## Escherichia coli clinical isolate 2 (wild type): whole-cell proteome at early stationary phase (rows 1–535 of 2140)

This second cystobactamid-susceptible clinical isolate of Escherichia coli was cultured to early stationary phase before its whole-cell protein content was measured by label-free DIA mass spectrometry. Cystobactamids are antibacterial natural products that inhibit DNA gyrase and topoisomerase IV. The strain served as the parent of a laboratory-generated resistant mutant.

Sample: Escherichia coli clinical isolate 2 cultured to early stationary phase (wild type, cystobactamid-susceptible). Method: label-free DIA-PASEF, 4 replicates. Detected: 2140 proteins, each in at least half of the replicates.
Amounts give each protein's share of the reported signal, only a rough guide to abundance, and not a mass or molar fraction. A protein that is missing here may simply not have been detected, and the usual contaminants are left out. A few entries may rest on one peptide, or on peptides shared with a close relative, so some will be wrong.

Gene,Protein id,Abundance (%)
ompA,P0A910,1.9
adhE,P0A9Q7,1.8
rpmH,P0A7P5,1.7
rpsC,P0A7V3,1.2
rpsR,P0A7T7,1.1
rpsE,P0A7W1,0.92
rpsD,P0A7V8,0.87
rplV,P61175,0.83
eno,P0A6P9,0.83
tufB,P0CE48,0.81
gapA,P0A9B2,0.79
acpP,P0A6A8,0.77
rplD,P60723,0.77
rpsI,P0A7X3,0.77
pflB,P09373,0.72
rplX,P60624,0.68
aspA,P0AC38,0.65
rplM,P0AA10,0.65
rplR,P0C018,0.63
rpsM,P0A7S9,0.62
deoC,P0A6L0,0.58
rpmB,P0A7M2,0.57
sra,P68191,0.56
rplK,P0A7J7,0.54
rplS,P0A7K6,0.53
rpoA,P0A7Z4,0.53
rpsB,P0A7V0,0.52
rpsQ,P0AG63,0.5
dps,P0ABT2,0.5
rpmD,P0AG51,0.49
dnaK,P0A6Y8,0.48
yfbU,P0A8W8,0.48
rplQ,P0AG44,0.47
rplC,P60438,0.46
fusA,P0A6M8,0.44
rpsG,P02359,0.44
efp,P0A6N4,0.43
rplN,P0ADY3,0.43
frdA,P00363,0.43
dxs,P77488,0.42
tktA,P27302,0.42
rpoC,P0A8T7,0.41
gpmA,P62707,0.41
rplF,P0AG55,0.41
rpmF,P0A7N4,0.41
rplA,P0A7L0,0.4
pckA,P22259,0.39
gcvT,P27248,0.39
pgk,P0A799,0.37
minE,P0A734,0.36
ygaM,P0ADQ7,0.36
pta,P0A9M8,0.36
frdB,P0AC47,0.35
icd,P08200,0.35
crr,P69783,0.35
sucD,P0AGE9,0.35
groEL,P0A6F5,0.35
ftnA,P0A998,0.35
pepT,P29745,0.34
yggE,P0ADS6,0.34
rmf,P0AFW2,0.34
rpmG,P0A7N9,0.34
rplB,P60422,0.34
glpK,P0A6F3,0.33
grpE,P09372,0.33
talB,P0A870,0.33
gadC,P63235,0.33
tsf,P0A6P1,0.33
pfkA,P0A796,0.33
grxD,P0AC69,0.33
elaB,P0AEH5,0.32
rplO,P02413,0.32
aceE,P0AFG8,0.32
fabB,P0A953,0.32
acnA,P25516,0.32
rpoB,P0A8V2,0.32
ettA,P0A9W3,0.31
fabG,P0AEK2,0.3
deoD,P0ABP8,0.3
sucC,P0A836,0.3
ihfB,P0A6Y1,0.29
talA,P0A867,0.29
rpsN,P0AG59,0.29
tpiA,P0A858,0.28
rplE,P62399,0.28
yebC,P0A8A0,0.27
lipA,P60716,0.27
rho,P0AG30,0.26
rpsF,P02358,0.26
lpp,P69776,0.26
ycaN,P75836,0.26
rpmC,P0A7M6,0.25
rpsJ,P0A7R5,0.25
rpsU,P68679,0.25
spy,P77754,0.25
ydjA,P0ACY1,0.24
atpH,P0ABA4,0.24
srmB,P21507,0.23
fbaA,P0AB71,0.23
yqjD,P64581,0.23
nuoG,P33602,0.23
sucA,P0AFG3,0.23
tig,P0A850,0.22
rplL,P0A7K2,0.22
cysK,P0ABK5,0.22
aceF,P06959,0.22
ptsI,P08839,0.22
mdh,P61889,0.22
aldB,P37685,0.22
ahpF,P35340,0.21
rplJ,P0A7J3,0.21
sdhA,P0AC41,0.21
rplU,P0AG48,0.21
fbaB,P0A991,0.21
era,P06616,0.21
poxB,P07003,0.21
tyrS,P0AGJ9,0.21
purA,P0A7D4,0.21
uspG,P39177,0.21
aspC,P00509,0.21
aceA,P0A9G6,0.21
infB,P0A705,0.2
hslV,P0A7B8,0.2
dapD,P0A9D8,0.2
rpsO,P0ADZ4,0.2
gltX,P04805,0.2
speA,P21170,0.2
sucB,P0AFG6,0.2
groES,P0A6F9,0.19
rpsK,P0A7R9,0.19
rpsH,P0A7W7,0.19
grcA,P68066,0.19
lysU,P0A8N5,0.19
rpsT,P0A7U7,0.18
cbl,Q47083,0.18
ahpC,P0AE08,0.18
sufC,P77499,0.18
nfsB,P38489,0.18
yjbJ,P68206,0.18
infC,P0A707,0.18
acnB,P36683,0.17
rplT,P0A7L3,0.17
slp,P37194,0.17
atpG,P0ABA6,0.17
prs,P0A717,0.17
pykF,P0AD61,0.17
hyaB,P0ACD8,0.17
gltA,P0ABH7,0.17
cydA,P0ABJ9,0.16
gyrA,P0AES4,0.16
sdhD,P0AC44,0.16
atpA,P0ABB0,0.16
lpxA,P0A722,0.16
cydB,P0ABK2,0.16
def,P0A6K3,0.15
rpmE,P0A7M9,0.15
yfcD,P65556,0.15
mltA,P0A935,0.15
manX,P69797,0.15
ybjP,P75818,0.15
tktB,P33570,0.15
rplP,P0ADY7,0.15
osmE,P0ADB1,0.15
glgC,P0A6V1,0.15
ihfA,P0A6X7,0.15
fumA,P0AC33,0.14
rplY,P68919,0.14
deoB,P0A6K6,0.14
rpoD,P00579,0.14
accA,P0ABD5,0.14
glnB,P0A9Z1,0.14
kdsA,P0A715,0.14
yiiM,P32157,0.14
csrA,P69913,0.14
gnd,P00350,0.14
glnA,P0A9C5,0.14
dsdA,P00926,0.14
rplW,P0ADZ0,0.13
galU,P0AEP3,0.13
glnS,P00962,0.13
hflC,P0ABC3,0.13
atpD,P0ABB4,0.13
glcB,P37330,0.13
ffh,P0AGD7,0.13
luxS,P45578,0.13
hslU,P0A6H5,0.13
maeB,P76558,0.13
nagZ,P75949,0.13
kbl,P0AB77,0.13
tolC,P02930,0.12
ynfD,P76172,0.12
gadA,P69908,0.12
hypB,P0AAN3,0.12
lon,P0A9M0,0.12
rplI,P0A7R1,0.12
fdoG,P32176,0.12
alaS,P00957,0.12
mdtE,P37636,0.12
galK,P0A6T3,0.12
purC,P0A7D7,0.12
serS,P0A8L1,0.12
msrA,P0A744,0.12
skp,P0AEU7,0.12
argR,P0A6D0,0.12
gabT,P22256,0.12
wrbA,P0A8G6,0.12
suhB,P0ADG4,0.12
pykA,P21599,0.12
hns,P0ACF8,0.12
ubiK,Q46868,0.11
pyrH,P0A7E9,0.11
gadB,P69910,0.11
pheS,P08312,0.11
uspA,P0AED0,0.11
psiF,P0AFM4,0.11
yceH,P29217,0.11
trhP,P76403,0.11
arcA,P0A9Q1,0.11
rpiA,P0A7Z0,0.11
ompR,P0AA16,0.11
glmS,P17169,0.11
yeiP,P0A6N8,0.11
rlmB,P63177,0.11
rpsP,P0A7T3,0.11
glyS,P00961,0.11
hemL,P23893,0.11
yhfA,P0ADX1,0.11
proS,P16659,0.11
ftsN,P29131,0.11
gcvP,P33195,0.11
hemB,P0ACB2,0.11
lptB,P0A9V1,0.1
ispG,P62620,0.1
topA,P06612,0.1
qorA,P28304,0.098
ppsA,P23538,0.098
cbpM,P63264,0.098
oppA,P23843,0.097
glaH,P76621,0.096
rpsA,P0AG67,0.096
ribC,P0AFU8,0.095
lpoB,P0AB38,0.095
ridA,P0AF93,0.094
manY,P69801,0.094
proP,P0C0L7,0.093
recA,P0A7G6,0.092
yeaG,P0ACY3,0.091
atpF,P0ABA0,0.091
aspS,P21889,0.091
lpxM,P24205,0.091
glpQ,P09394,0.091
mdoG,P33136,0.091
fabI,P0AEK4,0.091
metK,P0A817,0.09
tmaR,P0A8M6,0.09
clpB,P63284,0.089
ydeN,P77318,0.089
ribD,P25539,0.089
frdD,P0A8Q3,0.089
pnp,P05055,0.089
dapA,P0A6L2,0.089
ppnP,P0C037,0.088
ldhA,P52643,0.087
tdh,P07913,0.087
hemE,P29680,0.086
stpA,P0ACG1,0.086
udp,P12758,0.086
ndh,P00393,0.086
rnr,P21499,0.085
rpsS,P0A7U3,0.085
sdhE,P64559,0.085
ydfG,P39831,0.084
ribE,P61714,0.084
cysS,P21888,0.084
mgsA,P0A731,0.084
ndk,P0A763,0.083
yibD,P11290,0.083
leuS,P07813,0.083
mglB,P0AEE5,0.082
asnA,P00963,0.082
katG,P13029,0.082
ygiN,P0ADU2,0.082
yhjJ,P37648,0.082
ydgH,P76177,0.081
maoP,P0ADN2,0.081
yghA,P0AG84,0.08
pgm,P36938,0.08
gyrB,P0AES6,0.079
rpsL,P0A7S3,0.079
yajC,P0ADZ7,0.079
nfuA,P63020,0.078
accD,P0A9Q5,0.078
sspA,P0ACA3,0.078
glyQ,P00960,0.078
corC,P0AE78,0.077
sdaA,P16095,0.077
ycbJ,P0AB03,0.076
gmhA,P63224,0.076
secY,P0AGA2,0.075
ydfZ,P64463,0.075
cra,P0ACP1,0.074
speE,P09158,0.072
folE,P0A6T5,0.071
gsiD,P75799,0.071
dadA,P0A6J5,0.071
nuoA,P0AFC3,0.07
trxA,P0AA25,0.069
fruA,P20966,0.069
trpS,P00954,0.069
pqiA,P0AFL9,0.069
yicC,P23839,0.069
gabD,P25526,0.069
accB,P0ABD8,0.069
ybaL,P39830,0.068
putA,P09546,0.068
panD,P0A790,0.068
trxB,P0A9P4,0.067
ybiB,P30177,0.067
cadA,P0A9H3,0.067
rraA,P0A8R0,0.067
udk,P0A8F4,0.067
bipA,P0DTT0,0.067
engB,P0A6P7,0.067
malP,P00490,0.066
uvrB,P0A8F8,0.066
ycjY,P76049,0.066
polA,P00582,0.066
miaB,P0AEI1,0.065
manZ,P69805,0.065
yeaD,P39173,0.065
pmbA,P0AFK0,0.064
dapB,P04036,0.064
nrdD,P28903,0.064
fabD,P0AAI9,0.064
rihA,P41409,0.064
yejL,P0AD24,0.064
glpD,P13035,0.064
glxR,P77161,0.064
bcp,P0AE52,0.064
mreB,P0A9X4,0.063
uxuB,P39160,0.063
ppnN,P0ADR8,0.063
nrdB,P69924,0.063
pgl,P52697,0.062
hdeB,P0AET2,0.062
slyA,P0A8W2,0.062
uspF,P37903,0.062
yehP,P33352,0.062
ybhG,P75777,0.062
secD,P0AG90,0.061
sdaB,P30744,0.061
nfo,P0A6C1,0.061
yciI,P0AB55,0.061
sdhB,P07014,0.06
phoP,P23836,0.06
nusA,P0AFF6,0.06
pdxK,P40191,0.059
purB,P0AB89,0.059
rluD,P33643,0.059
yciO,P0AFR4,0.058
cysB,P0A9F3,0.058
uxuA,P24215,0.058
garR,P0ABQ2,0.058
iscS,P0A6B7,0.058
tas,P0A9T4,0.058
ymgG,Q7DFV3,0.058
glmM,P31120,0.058
panC,P31663,0.057
mrp,P0AF08,0.057
gcl,P0AEP7,0.057
hflX,P25519,0.057
patA,P42588,0.057
fliD,P24216,0.057
ydiH,P64476,0.056
frdC,P0A8Q0,0.056
nuoF,P31979,0.056
clpX,P0A6H1,0.056
guaC,P60560,0.056
rsfS,P0AAT6,0.055
prfC,P0A7I4,0.055
ftsH,P0AAI3,0.055
bepA,P66948,0.055
ytfJ,P39187,0.055
metQ,P28635,0.055
gcvH,P0A6T9,0.054
ucpA,P37440,0.054
lepA,P60785,0.054
copA,Q59385,0.054
yqhD,Q46856,0.054
pyrF,P08244,0.054
thrS,P0A8M3,0.054
slyB,P0A905,0.053
rbsB,P02925,0.053
erfK,P39176,0.053
hemG,P0ACB4,0.053
ompC,P06996,0.053
hcxB,P30178,0.052
gpt,P0A9M5,0.052
livJ,P0AD96,0.052
lpxD,P21645,0.052
valS,P07118,0.052
ycfP,P0A8E1,0.052
dksA,P0ABS1,0.051
pepP,P15034,0.051
yajQ,P0A8E7,0.051
sdaC,P0AAD6,0.051
mrcB,P02919,0.05
menB,P0ABU0,0.05
yiaD,P37665,0.05
ileS,P00956,0.05
thrA,P00561,0.05
hupB,P0ACF4,0.049
coaD,P0A6I6,0.049
dnaN,P0A988,0.048
zwf,P0AC53,0.048
thrC,P00934,0.048
dcp,P24171,0.048
ompX,P0A917,0.048
ybeZ,P0A9K3,0.047
yhfG,P0ADX5,0.047
tdcG,P42630,0.047
carB,P00968,0.047
rodZ,P27434,0.047
bamD,P0AC02,0.046
lrp,P0ACJ0,0.046
ltaE,P75823,0.046
rne,P21513,0.046
fdnH,P0AAJ3,0.045
rep,P09980,0.045
nuoC,P33599,0.045
accC,P24182,0.045
lpdA,P0A9P0,0.045
yibL,P0ADK8,0.045
frr,P0A805,0.045
narG,P09152,0.044
fdoH,P0AAJ5,0.044
gstB,P0ACA7,0.044
pntB,P0AB67,0.044
galM,P0A9C3,0.044
uspD,P0AAB8,0.043
tdcE,P42632,0.043
der,P0A6P5,0.043
asnS,P0A8M0,0.043
ubiC,P26602,0.043
rsuA,P0AA43,0.043
osmY,P0AFH8,0.043
ydhF,P76187,0.043
guaB,P0ADG7,0.043
mdoD,P40120,0.042
gltI,P37902,0.042
murC,P17952,0.042
malQ,P15977,0.042
pabB,P05041,0.041
nagB,P0A759,0.041
prlC,P27298,0.041
ydcH,P0ACW6,0.041
dppA,P23847,0.041
ygfX,Q46824,0.041
glmU,P0ACC7,0.04
hemY,P0ACB7,0.04
tpx,P0A862,0.04
treC,P28904,0.04
cyoA,P0ABJ1,0.04
yhhW,P46852,0.04
dmsA,P18775,0.04
dcyD,P76316,0.04
yahK,P75691,0.039
fdnG,P24183,0.039
zapG,P0ADW3,0.039
lptE,P0ADC1,0.039
uspE,P0AAC0,0.039
wzzE,P0AG00,0.039
pliG,P76002,0.039
nagC,P0AF20,0.039
nuoB,P0AFC7,0.039
lldD,P33232,0.039
argS,P11875,0.038
btuE,P06610,0.038
trmB,P0A8I5,0.038
patD,P77674,0.038
ribA,P0A7I7,0.038
narH,P11349,0.038
ispU,P60472,0.038
gatZ,P0C8J8,0.038
acrA,P0AE06,0.037
tgt,P0A847,0.037
pheT,P07395,0.037
ackA,P0A6A3,0.037
cdd,P0ABF6,0.037
eda,P0A955,0.037
uvrA,P0A698,0.037
upp,P0A8F0,0.037
ytfQ,P39325,0.037
frsA,P04335,0.037
tdcC,P0AAD8,0.037
aphA,P0AE22,0.037
ybfF,P75736,0.036
hupA,P0ACF0,0.036
fdhE,P13024,0.036
amn,P0AE12,0.036
adhP,P39451,0.036
rlmI,P75876,0.036
yhbS,P63417,0.036
dosP,P76129,0.035
ghrB,P37666,0.035
grxB,P0AC59,0.035
ispF,P62617,0.035
yccJ,P0AB14,0.035
glsA1,P77454,0.035
chrR,P0AGE6,0.035
htpG,P0A6Z3,0.035
glyA,P0A825,0.035
alaC,P77434,0.035
ligA,P15042,0.035
pstB,P0AAH0,0.035
mukB,P22523,0.035
seqA,P0AFY8,0.034
fur,P0A9A9,0.034
narZ,P19319,0.034
atpC,P0A6E6,0.034
pepD,P15288,0.034
yoaB,P0AEB7,0.034
fadI,P76503,0.034
ydiO,P0A9U8,0.034
ftsY,P10121,0.034
mdtF,P37637,0.034
frmA,P25437,0.034
pepA,P68767,0.034
coaBC,P0ABQ0,0.034
yeeN,P0A8A2,0.034
hyaA,P69739,0.034
potA,P69874,0.034
gutQ,P17115,0.034
moeA,P12281,0.034
yjjI,P37342,0.034

The most abundant proteins are OmpA, AdhE and ribosomal proteins, followed by core glycolytic and translation factors. Anaerobic and stationary-phase proteins such as fumarate reductase FrdA, PEP carboxykinase PckA, Dps and Sra also appear high on the list.